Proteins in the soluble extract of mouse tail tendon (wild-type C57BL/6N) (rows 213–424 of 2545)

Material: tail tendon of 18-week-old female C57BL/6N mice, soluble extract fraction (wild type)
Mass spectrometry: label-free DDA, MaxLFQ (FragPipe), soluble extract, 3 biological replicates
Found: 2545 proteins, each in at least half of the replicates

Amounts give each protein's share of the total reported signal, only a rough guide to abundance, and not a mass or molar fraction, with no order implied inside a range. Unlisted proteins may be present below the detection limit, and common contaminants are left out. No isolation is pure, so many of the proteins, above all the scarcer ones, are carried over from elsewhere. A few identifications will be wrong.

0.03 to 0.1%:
gene,annotated in
Acat1,mitochondrion
Aco2,mitochondrion
Actn1,cytoplasm and cytoskeleton
Aldh2,mitochondrion
Anxa1,nucleus and cytoplasm
Anxa11,cytoplasm and melanosome
Anxa6,
Arf4,Golgi and membrane
Arpc2,cytoplasm and cytoskeleton
Atl3,endoplasmic reticulum
Atp1b3,apical cell membrane and basolateral cell membrane
Atp2a1,endoplasmic reticulum and sarcoplasmic reticulum membrane
Atp2a2,endoplasmic reticulum and sarcoplasmic reticulum membrane
Atp5f1b,mitochondrion
Atp5f1d,mitochondrion
Atp5me,mitochondrion
Atp5pb,mitochondrion
Atp5pd,mitochondrion
Atp5po,mitochondrion
Bsg,cell membrane and photoreceptor inner segment
C1qtnf3,secreted
C1qtnf5,secreted
C3,secreted and cell surface
C4b,secreted and cell surface
Cacnb3,cytoplasm
Calm1,cytoplasm and cytoskeleton
Calr,endoplasmic reticulum and cytoplasm
Capg,
Capza2,
Cd109,cell membrane
Cd47,cell membrane
Cd63,cell membrane and lysosome
Cd81,cell membrane and basolateral cell membrane
Cdc42,cell membrane and midbody
Cfi,secreted and extracellular space
Cfl1,nucleus and cytoplasm
Ckb,cytoplasm and cytosol
Clec11a,cytoplasm and secreted
Clint1,
Clu,secreted and nucleus
Cnp,membrane and melanosome
Col15a1,secreted and extracellular space
Copa,cytoplasm and Golgi
Cox4i1,mitochondrion
Cryab,cytoplasm and cytosol
Cyb5a,endoplasmic reticulum and microsome membrane
Cyp20a1,membrane
Ddx5,nucleus and nucleolus
Dennd4c,cytoplasmic vesicle membrane and cell membrane
Dlat,mitochondrion
Dnajb11,endoplasmic reticulum
Dstn,
Dync1h1,cytoplasm and cytoskeleton
Efemp1,secreted and extracellular space
Ehd1,recycling endosome membrane and early endosome membrane
Eif4a1,cytoplasm and perinuclear region
Elob,nucleus
Eno1,cytoplasm and cell membrane
Epb41l2,cytoplasm and cytoskeleton
Fam177a1,
Fbln5,secreted and extracellular space
Fga,secreted
Fgb,secreted
Fgg,secreted
Fhl1,cytoplasm and nucleus
Fkbp10,endoplasmic reticulum
Flna,cytoplasm and cell cortex
Flnb,cytoplasm and cell cortex
Flot1,cell membrane and endosome
Glg1,cell membrane and Golgi
Gna11,cell membrane and cytoplasm
Gpx3,secreted
Gstt3,cytoplasm
Hadha,mitochondrion
Hdlbp,cytoplasm and nucleus
Hint1,cytoplasm and nucleus
Hmgb1,nucleus and cytoplasm
Hspa9,mitochondrion and nucleus
Hspd1,mitochondrion
Idh2,mitochondrion
Ikbip,
Iqgap1,cell membrane and nucleus
Itga6,cell membrane
Itgb1,cell membrane and cell projection
Lamb2,secreted and extracellular space
Lamc1,
Lamp1,lysosome and endosome membrane
Lmnb1,nucleus
Lrrc59,microsome membrane and endoplasmic reticulum
Macroh2a2,nucleus and chromosome
Map4,cytoplasm and cytoskeleton
Mfsd10,nucleus and cell membrane
Mogs,endoplasmic reticulum
Msn,cell membrane and cytoplasm
Mta2,nucleus
Myadm,membrane
Myh6,cytoplasm and myofibril
Myh7,cytoplasm and myofibril
Myh8,cytoplasm and myofibril
Myl12a,
Myl6,
Ncam1,
Ndrg1,cytoplasm and cytosol
Ndufa10,mitochondrion
Nid1,secreted and extracellular space
Npm1,nucleus and nucleolus
Palm,cell membrane and cell projection
Pdha1,mitochondrion
Pgk1,cytoplasm and cytosol
Phb1,mitochondrion and nucleus
Phb2,mitochondrion and cytoplasm
Picalm,cell membrane and membrane
Plg,secreted
Pls3,cytoplasm
Pmp2,cytoplasm
Psmd1,
Psmd11,
Psmd12,
Ptgfrn,endoplasmic reticulum and Golgi
Rab11b,recycling endosome membrane and cytoplasmic vesicle
Rab1a,Golgi and endoplasmic reticulum
Rab2a,endoplasmic reticulum and melanosome
Rab7a,cytoplasmic vesicle and phagosome membrane
Rack1,cell membrane and cytoplasm
Rbm3,nucleus and cytoplasm
Rcn3,endoplasmic reticulum
Reep5,
Rhoc,cell membrane and cleavage furrow
Rpl11,nucleus and nucleolus
Rpl13,cytoplasm
Rpl13a,cytoplasm
Rpl17,cytoplasm
Rpl18,cytoplasm and cytosol
Rpl19,cytoplasm
Rpl21,cytoplasm and cytosol
Rpl22,cytoplasm
Rpl23,cytoplasm
Rpl23a,cytoplasm and nucleus
Rpl24,cytoplasm
Rpl26,cytoplasm
Rpl27,cytoplasm and cytosol
Rpl3,nucleus and nucleolus
Rpl31,cytoplasm
Rpl35,cytoplasm
Rpl8,cytoplasm
Rpl9,cytoplasm
Rplp0,nucleus and cytoplasm
Rpn2,endoplasmic reticulum
Rps11,cytoplasm and nucleus
Rps14,cytoplasm and nucleus
Rps15a,cytoplasm and nucleus
Rps16,cytoplasm and nucleus
Rps18,cytoplasm
Rps19,cytoplasm and nucleus
Rps2,cytoplasm and nucleus
Rps20,cytoplasm
Rps24,cytoplasm and nucleus
Rps25,cytoplasm
Rps26,cytoplasm and cytosol
Rps3a,cytoplasm and nucleus
Rps4x,cytoplasm and nucleus
Rps6,cytoplasm and nucleus
Rps8,cytoplasm and membrane
Rps9,cytoplasm and nucleus
Rpsa,cell membrane and cytoplasm
Rrbp1,endoplasmic reticulum
Rufy3,cytoplasm and endomembrane system
S100a10,
S100a6,nucleus and cytoplasm
Sec61a1,endoplasmic reticulum
Sec61b,endoplasmic reticulum
Septin11,cytoplasm and cytoskeleton
Septin2,cytoplasm and cytoskeleton
Septin5,cytoplasm and cytoskeleton
Septin7,
Serpina1b,secreted
Serpina3k,
Serpinb6,cytoplasm
Sgcd,cell membrane and sarcolemma
Slc16a1,cell membrane and basolateral cell membrane
Slc25a3,mitochondrion
Snrnp200,nucleus
Snrpd2,cytoplasm and cytosol
Sod3,secreted and extracellular space
Spcs3,endoplasmic reticulum
Srsf4,nucleus
Ssr1,endoplasmic reticulum
Ssr4,endoplasmic reticulum
Tars1,cytoplasm
Tcp1,cytoplasm and cytosol
Tf,secreted
Thbs3,
Themis3,
Tkt,
Tln1,cell projection and ruffle membrane
Tnnt3,
Trip11,
Tspo,mitochondrion and membrane
Ttn,cytoplasm and nucleus
Ttr,secreted
Tubb4a,cytoplasm and cytoskeleton
Txndc5,endoplasmic reticulum
Uchl1,cytoplasm and endoplasmic reticulum
Upf1,cytoplasm and p-body
Utrn,
Vamp3,early endosome membrane and recycling endosome membrane
Vat1,cytoplasm and mitochondrion
Vcp,cytoplasm and cytosol
Ywhab,cytoplasm and melanosome
Ywhag,cytoplasm and cytosol
Ywhah,cytoplasm
Ywhaq,cytoplasm